## UGT76C1 – UDP-glycosyltransferase 76C1, Arabidopsis thaliana [Q9FI99]

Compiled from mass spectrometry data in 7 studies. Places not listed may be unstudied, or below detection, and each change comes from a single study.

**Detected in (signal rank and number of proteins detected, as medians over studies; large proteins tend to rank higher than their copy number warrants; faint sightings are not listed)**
* seed: #2900 of 7800 (1 study)
* seedling: #3100 of 6100 (1 study)
* whole plant: #2900 of 5500 (2 studies, 1600 to 4300)
* shoot: #3300 of 6100 (2 studies, 2800 to 3700)
* root: #3500 of 7100 (2 studies, 3200 to 3900)

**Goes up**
* carbon starvation vs control with carbon, in atg5 knockout — Arabidopsis thaliana plants — 1.8x (n=4)